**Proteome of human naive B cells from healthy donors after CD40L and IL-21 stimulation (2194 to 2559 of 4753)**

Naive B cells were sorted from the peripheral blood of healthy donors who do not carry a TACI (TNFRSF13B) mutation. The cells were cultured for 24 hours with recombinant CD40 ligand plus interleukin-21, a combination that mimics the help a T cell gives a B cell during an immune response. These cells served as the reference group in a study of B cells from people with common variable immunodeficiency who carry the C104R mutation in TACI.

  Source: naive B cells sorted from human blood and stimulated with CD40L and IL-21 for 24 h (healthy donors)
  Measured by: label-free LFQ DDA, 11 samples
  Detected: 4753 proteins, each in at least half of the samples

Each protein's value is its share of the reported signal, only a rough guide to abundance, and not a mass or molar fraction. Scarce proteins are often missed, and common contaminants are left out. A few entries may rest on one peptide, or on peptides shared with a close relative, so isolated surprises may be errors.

Rank	Gene name	Accession	Name	Amount (ppm)
2194	CCDC12	Q8WUD4	Coiled-coil domain-containing protein 12	32
2195	KIAA1033	2579		32
2196	TMA16	Q96EY4	Translation machinery-associated protein 16	31
2197	GMFB	P60983	Glia maturation factor beta	31
2198	GTPBP1	O00178	GTP-binding protein 1	31
2199	CTR9	Q6PD62	RNA polymerase-associated protein CTR9 homolog	31
2200	ACAD8	Q9UKU7	Isobutyryl-CoA dehydrogenase, mitochondrial	31
2201	SERPINB8	P50452	Serpin B8	31
2202	DGUOK	Q16854	Deoxyguanosine kinase, mitochondrial	31
2203	TMEM205	Q6UW68	Transmembrane protein 205	31
2204	MYDGF	Q969H8	Myeloid-derived growth factor	31
2205	RPF2	Q9H7B2	Ribosome production factor 2 homolog	31
2206	CHAMP1	Q96JM3	Chromosome alignment-maintaining phosphoprotein 1	31
2207	FAM49A	1725		31
2208	CENPC	Q03188	Centromere protein C	31
2209	SDAD1	Q9NVU7	Protein SDA1 homolog	31
2210	APOOL	Q6UXV4	MICOS complex subunit MIC27	31
2211	MYCBP	Q99417	c-Myc-binding protein	31
2212	SMC6	Q96SB8	Structural maintenance of chromosomes protein 6	31
2213	TM9SF4	Q92544	Transmembrane 9 superfamily member 4	31
2214	IDI1	Q13907	Isopentenyl-diphosphate Delta-isomerase 1	31
2215	AP3M1	Q9Y2T2	AP-3 complex subunit mu-1	31
2216	LPCAT1	Q8NF37	Lysophosphatidylcholine acyltransferase 1	31
2217	CCBL2	723		31
2218	ATP13A1	Q9HD20	Endoplasmic reticulum transmembrane helix translocase	31
2219	TOMM22	Q9NS69	Mitochondrial import receptor subunit TOM22 homolog	31
2220	MANBA	O00462	Beta-mannosidase	31
2221	PAPSS1	O43252	Bifunctional 3'-phosphoadenosine 5'-phosphosulfate synthase 1	31
2222	MPHOSPH10	O00566	U3 small nucleolar ribonucleoprotein protein MPP10	31
2223	DDX41	Q9UJV9	Probable ATP-dependent RNA helicase DDX41	31
2224	PBRM1	Q86U86	Protein polybromo-1	31
2225	SNX18	Q96RF0	Sorting nexin-18	31
2226	NDUFA2	O43678	NADH dehydrogenase [ubiquinone] 1 alpha subcomplex subunit 2	31
2227	MTHFD1L	Q6UB35	Monofunctional C1-tetrahydrofolate synthase, mitochondrial	31
2228	RAP2C	Q9Y3L5	Ras-related protein Rap-2c	31
2229	RRAGA	Q7L523	Ras-related GTP-binding protein A	31
2230	ZCCHC8	Q6NZY4	Zinc finger CCHC domain-containing protein 8	30
2231	NDUFB5	O43674	NADH dehydrogenase [ubiquinone] 1 beta subcomplex subunit 5, mitochondrial	30
2232	FUNDC2	Q9BWH2	FUN14 domain-containing protein 2	30
2233	EXOSC7	Q15024	Exosome complex component RRP42	30
2234	ACADSB	P45954	Short/branched chain specific acyl-CoA dehydrogenase, mitochondrial	30
2235	ATP2A2	P16615	Sarcoplasmic/endoplasmic reticulum calcium ATPase 2	30
2236	SPAG9	O60271	C-Jun-amino-terminal kinase-interacting protein 4	30
2237	DAXX	Q9UER7	Death domain-associated protein 6	30
2238	CLUH	O75153	Clustered mitochondria protein homolog	30
2239	MEF2C	Q06413	Myocyte-specific enhancer factor 2C	30
2240	HSD17B11	Q8NBQ5	Estradiol 17-beta-dehydrogenase 11	30
2241	CLIP2	Q9UDT6	CAP-Gly domain-containing linker protein 2	30
2242	VPS28	Q9UK41	Vacuolar protein sorting-associated protein 28 homolog	30
2243	LEO1	Q8WVC0	RNA polymerase-associated protein LEO1	30
2244	PTCD1	O75127	Pentatricopeptide repeat-containing protein 1, mitochondrial	30
2245	LIMD1	Q9UGP4	LIM domain-containing protein 1	30
2246	ATG3	Q9NT62	Ubiquitin-like-conjugating enzyme ATG3	30
2247	KDM3B	Q7LBC6	Lysine-specific demethylase 3B	30
2248	FAM65B	1731		30
2249	CECR5	862		30
2250	FAM192A	1711		30
2251	MRPS22	P82650	Small ribosomal subunit protein mS22	30
2252	MAPK1IP1L	Q8NDC0	MAPK-interacting and spindle-stabilizing protein-like	30
2253	GRK6	P43250	G protein-coupled receptor kinase 6	30
2254	DNMT1	P26358	DNA (cytosine-5)-methyltransferase 1	30
2255	PHF6	Q8IWS0	PHD finger protein 6	30
2256	HN1L	2259		30
2257	AK3	Q9UIJ7	GTP:AMP phosphotransferase AK3, mitochondrial	30
2258	RAB35	Q15286	Ras-related protein Rab-35	30
2259	RTFDC1	4553		30
2260	PAK1IP1	Q9NWT1	p21-activated protein kinase-interacting protein 1	29
2261	PRRC2A	P48634	Protein PRRC2A	29
2262	AKT2	P31751	RAC-beta serine/threonine-protein kinase	29
2263	ZNF787	Q6DD87	Zinc finger protein 787	29
2264	MAP4K4	O95819	Mitogen-activated protein kinase kinase kinase kinase 4	29
2265	KLC1	Q07866	Kinesin light chain 1	29
2266	DR1	Q01658	Protein Dr1	29
2267	HK2	P52789	Hexokinase-2	29
2268	NFS1	Q9Y697	Cysteine desulfurase	29
2269	CCDC86	Q9H6F5	Coiled-coil domain-containing protein 86	29
2270	PPP1CC	P36873	Serine/threonine-protein phosphatase PP1-gamma catalytic subunit	29
2271	GSS	P48637	Glutathione synthetase	29
2272	WNK1	Q9H4A3	Serine/threonine-protein kinase WNK1	29
2273	PDCL3	Q9H2J4	Phosducin-like protein 3	29
2274	PPP4C	P60510	Serine/threonine-protein phosphatase 4 catalytic subunit	29
2275	ALAD	P13716	Delta-aminolevulinic acid dehydratase	29
2276	WDR91	A4D1P6	WD repeat-containing protein 91	29
2277	RP2	O75695	Protein XRP2	29
2278	GMPPB	Q9Y5P6	Mannose-1-phosphate guanylyltransferase catalytic subunit beta	29
2279	AAMP	Q13685	Angio-associated migratory cell protein	29
2280	SARS2	Q9NP81	Serine--tRNA ligase, mitochondrial	29
2281	MCM2	P49736	DNA replication licensing factor MCM2	29
2282	UBL5	Q9BZL1	Ubiquitin-like protein 5	29
2283	TBC1D15	Q8TC07	TBC1 domain family member 15	29
2284	TBC1D10C	Q8IV04	Carabin	29
2285	HPCAL1	P37235	Hippocalcin-like protein 1	29
2286	MIPEP	Q99797	Mitochondrial intermediate peptidase	29
2287	FN3KRP	Q9HA64	Ketosamine-3-kinase	29
2288	NRF1	Q16656	Nuclear respiratory factor 1	28
2289	KPNA3	O00505	Importin subunit alpha-4	28
2290	UFD1L	5646		28
2291	MAX	P61244	Protein max	28
2292	RBX1	P62877	E3 ubiquitin-protein ligase RBX1	28
2293	MAPK14	Q16539	Mitogen-activated protein kinase 14	28
2294	ZNF326	Q5BKZ1	DBIRD complex subunit ZNF326	28
2295	CUL1	Q13616	Cullin-1	28
2296	ARL8A	Q96BM9	ADP-ribosylation factor-like protein 8A	28
2297	HMOX2	P30519	Heme oxygenase 2	28
2298	FAM175B	1710		28
2299	ARFIP1	P53367	Arfaptin-1	28
2300	WTAP	Q15007	Pre-mRNA-splicing regulator WTAP	28
2301	RAB4B	P61018	Ras-related protein Rab-4B	28
2302	HN1	2258		28
2303	COASY	Q13057	Bifunctional coenzyme A synthase	28
2304	PDHX	O00330	Pyruvate dehydrogenase protein X component, mitochondrial	28
2305	MAPK3	P27361	Mitogen-activated protein kinase 3	28
2306	CARD11	Q9BXL7	Caspase recruitment domain-containing protein 11	28
2307	ABI3	Q9P2A4	ABI gene family member 3	28
2308	RTN4	Q9NQC3	Reticulon-4	28
2309	MTM1	Q13496	Myotubularin	28
2310	LZIC	Q8WZA0	Protein LZIC	27
2311	EDC3	Q96F86	Enhancer of mRNA-decapping protein 3	27
2312	SYTL1	Q8IYJ3	Synaptotagmin-like protein 1	27
2313	SMEK1	4865		27
2314	CARHSP1	Q9Y2V2	Calcium-regulated heat-stable protein 1	27
2315	SPRYD4	Q8WW59	SPRY domain-containing protein 4	27
2316	ZHX2	Q9Y6X8	Zinc fingers and homeoboxes protein 2	27
2317	ZNF638	Q14966	Zinc finger protein 638	27
2318	BLOC1S5	Q8TDH9	Biogenesis of lysosome-related organelles complex 1 subunit 5	27
2319	DNAJA3	Q96EY1	DnaJ homolog subfamily A member 3, mitochondrial	27
2320	GATC	O43716	Glutamyl-tRNA(Gln) amidotransferase subunit C, mitochondrial	27
2321	POP1	Q99575	Ribonucleases P/MRP protein subunit POP1	27
2322	MUT	3188		27
2323	QKI	Q96PU8	KH domain-containing RNA-binding protein QKI	27
2324	GTF3C2	Q8WUA4	General transcription factor 3C polypeptide 2	27
2325	ESYT2	A0FGR8	Extended synaptotagmin-2	27
2326	MAP2K4	P45985	Dual specificity mitogen-activated protein kinase kinase 4	27
2327	THOC6	Q86W42	THO complex subunit 6	27
2328	MRPL14	Q6P1L8	Large ribosomal subunit protein uL14m	27
2329	ACSL3	O95573	Fatty acid CoA ligase Acsl3	27
2330	MRPL46	Q9H2W6	Large ribosomal subunit protein mL46	27
2331	TP53I11	O14683	Tumor protein p53-inducible protein 11	27
2332	TTC3	P53804	E3 ubiquitin-protein ligase TTC3	27
2333	RCN1	Q15293	Reticulocalbin-1	27
2334	NHEJ1	Q9H9Q4	Non-homologous end-joining factor 1	27
2335	WDR33	Q9C0J8	pre-mRNA 3' end processing protein WDR33	27
2336	OGN	P20774	Mimecan	27
2337	RELB	Q01201	Transcription factor RelB	27
2338	LAMTOR2	Q9Y2Q5	Ragulator complex protein LAMTOR2	27
2339	BST2	Q10589	Bone marrow stromal antigen 2	27
2340	ARAF	P10398	Serine/threonine-protein kinase A-Raf	27
2341	DHX36	Q9H2U1	ATP-dependent DNA/RNA helicase DHX36	27
2342	GOLGB1	Q14789	Golgin subfamily B member 1	27
2343	TMED5	Q9Y3A6	Transmembrane emp24 domain-containing protein 5	27
2344	DHX30	Q7L2E3	ATP-dependent RNA helicase DHX30	27
2345	PLEKHG1	Q9ULL1	Pleckstrin homology domain-containing family G member 1	27
2346	NPM3	O75607	Nucleoplasmin-3	27
2347	SPCS1	Q9Y6A9	Signal peptidase complex subunit 1	27
2348	MARK2	Q7KZI7	Serine/threonine-protein kinase MARK2	26
2349	OSTC	Q9NRP0	Oligosaccharyltransferase complex subunit OSTC	26
2350	MORC3	Q14149	MORC family CW-type zinc finger protein 3	26
2351	NFYC	Q13952	Nuclear transcription factor Y subunit gamma	26
2352	TNPO3	Q9Y5L0	Transportin-3	26
2353	FOXK1	P85037	Forkhead box protein K1	26
2354	NDUFB7	P17568	NADH dehydrogenase [ubiquinone] 1 beta subcomplex subunit 7	26
2355	C6orf203	636		26
2356	ASMTL	O95671	Probable bifunctional dTTP/UTP pyrophosphatase/methyltransferase protein	26
2357	DERA	Q9Y315	Deoxyribose-phosphate aldolase	26
2358	MDC1	Q14676	Mediator of DNA damage checkpoint protein 1	26
2359	ARHGAP24	Q8N264	Rho GTPase-activating protein 24	26
2360	FAM114A2	Q9NRY5	Protein FAM114A2	26
2361	DAG1	Q14118	Dystroglycan 1	26
2362	NCF2	P19878	Neutrophil cytosol factor 2	26
2363	ITGA2B	P08514	Integrin alpha-IIb	26
2364	PDE4DIP	Q5VU43	Myomegalin	26
2365	SP110	Q9HB58	Sp110 nuclear body protein	26
2366	ADCK3	102		26
2367	HERC4	Q5GLZ8	Probable E3 ubiquitin-protein ligase HERC4	26
2368	ZPR1	O75312	Zinc finger protein ZPR1	26
2369	GM2A	P17900	Ganglioside GM2 activator	26
2370	GTF2F1	P35269	General transcription factor IIF subunit 1	26
2371	SAP30BP	Q9UHR5	SAP30-binding protein	26
2372	PPCS	Q9HAB8	Phosphopantothenate--cysteine ligase	26
2373	ARPP19	P56211	cAMP-regulated phosphoprotein 19	26
2374	MTHFD2	P13995	Bifunctional methylenetetrahydrofolate dehydrogenase/cyclohydrolase, mitochondrial	26
2375	NUB1	Q9Y5A7	NEDD8 ultimate buster 1	26
2376	ENO2	P09104	Gamma-enolase	26
2377	VPS18	Q9P253	Vacuolar protein sorting-associated protein 18 homolog	26
2378	RBM5	P52756	RNA-binding protein 5	26
2379	LYSMD2	Q8IV50	LysM and putative peptidoglycan-binding domain-containing protein 2	26
2380	PDLIM5	Q96HC4	PDZ and LIM domain protein 5	26
2381	NECAP2	Q9NVZ3	Adaptin ear-binding coat-associated protein 2	26
2382	LSM7	Q9UK45	U6 snRNA-associated Sm-like protein LSm7	26
2383	RPRD2	Q5VT52	Regulation of nuclear pre-mRNA domain-containing protein 2	26
2384	CLNS1A	P54105	Methylosome subunit pICln	26
2385	MCMBP	Q9BTE3	Mini-chromosome maintenance complex-binding protein	25
2386	QTRT1	Q9BXR0	Queuine tRNA-ribosyltransferase catalytic subunit 1	25
2387	PPP6R3	Q5H9R7	Serine/threonine-protein phosphatase 6 regulatory subunit 3	25
2388	MRPL3	P09001	Large ribosomal subunit protein uL3m	25
2389	PPP2R5D	Q14738	Serine/threonine-protein phosphatase 2A 56 kDa regulatory subunit delta isoform	25
2390	PPM1B	O75688	Protein phosphatase 1B	25
2391	IKBKB	O14920	Inhibitor of nuclear factor kappa-B kinase subunit beta	25
2392	MIA3	Q5JRA6	Transport and Golgi organization protein 1 homolog	25
2393	WDR75	Q8IWA0	WD repeat-containing protein 75	25
2394	DHX38	Q92620	Pre-mRNA-splicing factor ATP-dependent RNA helicase PRP16	25
2395	CDKN1B	P46527	Cyclin-dependent kinase inhibitor 1B	25
2396	FMOD	Q06828	Fibromodulin	25
2397	DDRGK1	Q96HY6	DDRGK domain-containing protein 1	25
2398	MSH6	P52701	DNA mismatch repair protein Msh6	25
2399	WAPAL	5798		25
2400	WASH3P/WASH2P	C4AMC7	Putative WAS protein family homolog 3	25
2401	EXOSC8	Q96B26	Exosome complex component RRP43	25
2402	BCL2	P10415	Apoptosis regulator Bcl-2	25
2403	RRP1	P56182	Ribosomal RNA processing protein 1 homolog A	25
2404	RBM27	Q9P2N5	RNA-binding protein 27	25
2405	IKBKAP	2412		25
2406	AIDA	Q96BJ3	Axin interactor, dorsalization-associated protein	25
2407	OVCA2	Q8WZ82	Esterase OVCA2	25
2408	ACAA1	P09110	3-ketoacyl-CoA thiolase, peroxisomal	25
2409	EIF2B1	Q14232	Translation initiation factor eIF2B subunit alpha	25
2410	ATRX	P46100	Transcriptional regulator ATRX	25
2411	RCL1	Q9Y2P8	RNA 3'-terminal phosphate cyclase-like protein	25
2412	CISD2	Q8N5K1	CDGSH iron-sulfur domain-containing protein 2	25
2413	ATP6V1H	Q9UI12	V-type proton ATPase subunit H	25
2414	ETHE1	O95571	Persulfide dioxygenase ETHE1, mitochondrial	25
2415	CD81	P60033	CD81 antigen	25
2416	ACADS	P16219	Short-chain specific acyl-CoA dehydrogenase, mitochondrial	25
2417	HLA-E	P13747	HLA class I histocompatibility antigen, alpha chain E	25
2418	POLR2K	P53803	DNA-directed RNA polymerases I, II, and III subunit RPABC4	25
2419	PTPN23	Q9H3S7	Tyrosine-protein phosphatase non-receptor type 23	25
2420	ARID1B	Q8NFD5	AT-rich interactive domain-containing protein 1B	25
2421	SREK1	Q8WXA9	Splicing regulatory glutamine/lysine-rich protein 1	25
2422	NOL7	Q9UMY1	U3 small nucleolar RNA-associated protein NOL7	25
2423	KIAA0368	2574		25
2424	LAS1L	Q9Y4W2	Ribosomal biogenesis protein LAS1L	25
2425	KPNA2	P52292	Importin subunit alpha-1	25
2426	COX7C	P15954	Cytochrome c oxidase subunit 7C, mitochondrial	24
2427	CASP3	P42574	Caspase-3	24
2428	NDE1	Q9NXR1	Nuclear distribution protein nudE homolog 1	24
2429	C4A/C4B	P0C0L4	Complement C4-A	24
2430	MAD1L1	Q9Y6D9	Mitotic spindle assembly checkpoint protein MAD1	24
2431	RPS4Y1	P22090	Small ribosomal subunit protein eS4, Y isoform 1	24
2432	STIM2	Q9P246	Stromal interaction molecule 2	24
2433	PGGT1B	P53609	Geranylgeranyl transferase type-1 subunit beta	24
2434	IFIT5	Q13325	Interferon-induced protein with tetratricopeptide repeats 5	24
2435	CD59	P13987	CD59 glycoprotein	24
2436	NUP85	Q9BW27	Nuclear pore complex protein Nup85	24
2437	PQBP1	O60828	Polyglutamine-binding protein 1	24
2438	CLASP2	O75122	CLIP-associating protein 2	24
2439	IPO8	O15397	Importin-8	24
2440	GPKOW	Q92917	G-patch domain and KOW motifs-containing protein	24
2441	HAT1	O14929	Histone acetyltransferase type B catalytic subunit	24
2442	RAB9A	P51151	Ras-related protein Rab-9A	24
2443	FHL1	Q13642	Four and a half LIM domains protein 1	24
2444	VPS16	Q9H269	Vacuolar protein sorting-associated protein 16 homolog	24
2445	PAFAH1B3	Q15102	Platelet-activating factor acetylhydrolase IB subunit alpha1	24
2446	CYP20A1	Q6UW02	Cytochrome P450 20A1	24
2447	PARN	O95453	Poly(A)-specific ribonuclease PARN	24
2448	GMDS	O60547	GDP-mannose 4,6 dehydratase	24
2449	TRIM21	P19474	E3 ubiquitin-protein ligase TRIM21	24
2450	RFX5	P48382	DNA-binding protein RFX5	24
2451	ATP6V1G1	O75348	V-type proton ATPase subunit G 1	24
2452	CIRH1A	936		24
2453	CCDC25	Q86WR0	Coiled-coil domain-containing protein 25	24
2454	SAP130	Q9H0E3	Histone deacetylase complex subunit SAP130	24
2455	KIAA1143	Q96AT1	Uncharacterized protein KIAA1143	24
2456	SMARCA4	P51532	SWI/SNF-related matrix-associated actin-dependent regulator of chromatin subfamily A member 4	24
2457	NOC4L	Q9BVI4	Nucleolar complex protein 4 homolog	24
2458	ABAT	P80404	4-aminobutyrate aminotransferase, mitochondrial	24
2459	ACOT2/ACOT1	P49753	Acyl-coenzyme A thioesterase 2, mitochondrial	24
2460	SYNRG	Q9UMZ2	Synergin gamma	24
2461	C11orf54	Q9H0W9	Ester hydrolase C11orf54	24
2462	PDDC1	3665		24
2463	EMC1	Q8N766	ER membrane protein complex subunit 1	24
2464	TNFAIP3	P21580	Tumor necrosis factor alpha-induced protein 3	24
2465	NEB	P20929	Nebulin	24
2466	TSC22D4	Q9Y3Q8	TSC22 domain family protein 4	24
2467	ADAM10	O14672	Disintegrin and metalloproteinase domain-containing protein 10	23
2468	MRPL11	Q9Y3B7	Large ribosomal subunit protein uL11m	23
2469	COQ6	Q9Y2Z9	Ubiquinone biosynthesis monooxygenase COQ6, mitochondrial	23
2470	ELAC2	Q9BQ52	Zinc phosphodiesterase ELAC protein 2	23
2471	CDK3	Q00526	Cyclin-dependent kinase 3	23
2472	CASP4	P49662	Caspase-4	23
2473	DAPP1	Q9UN19	Dual adapter for phosphotyrosine and 3-phosphotyrosine and 3-phosphoinositide	23
2474	BLOC1S3	Q6QNY0	Biogenesis of lysosome-related organelles complex 1 subunit 3	23
2475	PTP4A2	Q12974	Protein tyrosine phosphatase type IVA 2	23
2476	DMAP1	Q9NPF5	DNA methyltransferase 1-associated protein 1	23
2477	CDS2	O95674	Phosphatidate cytidylyltransferase 2	23
2478	RIOK1	Q9BRS2	Serine/threonine-protein kinase RIO1	23
2479	HOOK3	Q86VS8	Protein Hook homolog 3	23
2480	TATDN1	Q6P1N9	Deoxyribonuclease TATDN1	23
2481	PCIF1	Q9H4Z3	mRNA (2'-O-methyladenosine-N(6)-)-methyltransferase	23
2482	CD200	P41217	OX-2 membrane glycoprotein	23
2483	CCDC22	O60826	Coiled-coil domain-containing protein 22	23
2484	MRPS7	Q9Y2R9	Small ribosomal subunit protein uS7m	23
2485	MRPL27	Q9P0M9	Large ribosomal subunit protein bL27m	23
2486	ATL2	Q8NHH9	Atlastin-2	23
2487	COMMD3-BMI1	1047		23
2488	NUP37	Q8NFH4	Nucleoporin Nup37	23
2489	TSPYL2	Q9H2G4	Testis-specific Y-encoded-like protein 2	23
2490	RPAP3	Q9H6T3	RNA polymerase II-associated protein 3	23
2491	NUMB	P49757	Protein numb homolog	23
2492	UBE2V2	Q15819	Ubiquitin-conjugating enzyme E2 variant 2	23
2493	INTS3	Q68E01	Integrator complex subunit 3	23
2494	HEBP1	Q9NRV9	Heme-binding protein 1	23
2495	DTD1	Q8TEA8	D-aminoacyl-tRNA deacylase 1	23
2496	EXOSC1	Q9Y3B2	Exosome complex component CSL4	23
2497	SPP2	Q13103	Secreted phosphoprotein 24	23
2498	DRAP1	Q14919	Dr1-associated corepressor	23
2499	IGBP1	P78318	Immunoglobulin-binding protein 1	23
2500	MCM4	P33991	DNA replication licensing factor MCM4	23
2501	GRWD1	Q9BQ67	Glutamate-rich WD repeat-containing protein 1	23
2502	UBA5	Q9GZZ9	Ubiquitin-like modifier-activating enzyme 5	23
2503	CHKB	Q9Y259	Choline/ethanolamine kinase	23
2504	MPG	P29372	DNA-3-methyladenine glycosylase	23
2505	PLEKHO1	Q53GL0	Pleckstrin homology domain-containing family O member 1	22
2506	RAP1A	P62834	Ras-related protein Rap-1A	22
2507	PHF2	O75151	Lysine-specific demethylase PHF2	22
2508	DDX10	Q13206	Probable ATP-dependent RNA helicase DDX10	22
2509	ATAD1	Q8NBU5	Outer mitochondrial transmembrane helix translocase	22
2510	RAB27A	P51159	Ras-related protein Rab-27A	22
2511	POU2F2	P09086	POU domain, class 2, transcription factor 2	22
2512	UBA7	P41226	Ubiquitin-like modifier-activating enzyme 7	22
2513	DCP1A	Q9NPI6	mRNA-decapping enzyme 1A	22
2514	FAM129A	1700		22
2515	OTUD4	Q01804	OTU domain-containing protein 4	22
2516	MTX2	O75431	Metaxin-2	22
2517	MRPS23	Q9Y3D9	Small ribosomal subunit protein mS23	22
2518	ENY2	Q9NPA8	Transcription and mRNA export factor ENY2	22
2519	CD83	Q01151	CD83 antigen	22
2520	GLIPR2	Q9H4G4	Golgi-associated plant pathogenesis-related protein 1	22
2521	THOC5	Q13769	THO complex subunit 5	22
2522	COMMD9	Q9P000	COMM domain-containing protein 9	22
2523	GAPVD1	Q14C86	GTPase-activating protein and VPS9 domain-containing protein 1	22
2524	PLCB2	Q00722	1-phosphatidylinositol 4,5-bisphosphate phosphodiesterase beta-2	22
2525	EXOSC4	Q9NPD3	Exosome complex component RRP41	22
2526	CPPED1	Q9BRF8	Serine/threonine-protein phosphatase CPPED1	22
2527	ABCB7	O75027	Iron-sulfur clusters transporter ABCB7, mitochondrial	22
2528	DCAF7	P61962	DDB1- and CUL4-associated factor 7	22
2529	RCN2	Q14257	Reticulocalbin-2	22
2530	SCYL1	Q96KG9	N-terminal kinase-like protein	22
2531	NRD1	3447		22
2532	EIF1AD	Q8N9N8	Probable RNA-binding protein EIF1AD	22
2533	PPM1F	P49593	Protein phosphatase 1F	22
2534	TRMT1	Q9NXH9	tRNA (guanine(26)-N(2))-dimethyltransferase	22
2535	HDAC2	Q92769	Histone deacetylase 2	22
2536	EFTUD1	1502		22
2537	RBM12B	Q8IXT5	RNA-binding protein 12B	22
2538	PFKM	P08237	ATP-dependent 6-phosphofructokinase, muscle type	22
2539	PIN1	Q13526	Peptidyl-prolyl cis-trans isomerase NIMA-interacting 1	22
2540	CD19	P15391	B-lymphocyte antigen CD19	22
2541	KRI1	Q8N9T8	Protein KRI1 homolog	22
2542	SUPT4H1	P63272	Transcription elongation factor SPT4	22
2543	THOC7	Q6I9Y2	THO complex subunit 7	21
2544	VPS52	Q8N1B4	Vacuolar protein sorting-associated protein 52 homolog	21
2545	TSSC1	5513		21
2546	FGD3	Q5JSP0	FYVE, RhoGEF and PH domain-containing protein 3	21
2547	C12orf10	584		21
2548	WDR46	O15213	WD repeat-containing protein 46	21
2549	CD84	Q9UIB8	SLAM family member 5	21
2550	ERBB2IP	1622		21
2551	UPF3B	Q9BZI7	Regulator of nonsense transcripts 3B	21
2552	CNOT3	O75175	CCR4-NOT transcription complex subunit 3	21
2553	CRTC2	Q53ET0	CREB-regulated transcription coactivator 2	21
2554	DHRS1	Q96LJ7	Dehydrogenase/reductase SDR family member 1	21
2555	FTO	Q9C0B1	Alpha-ketoglutarate-dependent dioxygenase FTO	21
2556	TXLNG	Q9NUQ3	Gamma-taxilin	21
2557	RQCD1	4523		21
2558	SPARC	P09486	SPARC	21
2559	YTHDF3	Q7Z739	YTH domain-containing family protein 3	21